## ZEAMMB73_Zm00001d043382 – Aspartate aminotransferase, Zea mays [A0A1D6NB04]

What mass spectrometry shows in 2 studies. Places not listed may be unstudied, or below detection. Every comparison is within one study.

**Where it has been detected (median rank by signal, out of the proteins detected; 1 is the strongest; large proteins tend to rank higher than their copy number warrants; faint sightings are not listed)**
* embryo  #250 of 1700 (1 study)
* callus  #380 of 1400 (1 study)
* leaf  #1200 of 1700 (1 study)

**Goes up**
* mature embryo vs immature embryo — mature zygotic embryos of maize Tuxpeño VS-535 vs immature zygotic embryos of maize Tuxpeño VS-535 — 2.1× (n=3)

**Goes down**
* callus induced from mature embryo (one month) vs mature embryo — callus induced in culture from mature zygotic embryos of maize Tuxpeño VS-535 vs mature zygotic embryos of maize Tuxpeño VS-535 — 2.5× (n=3)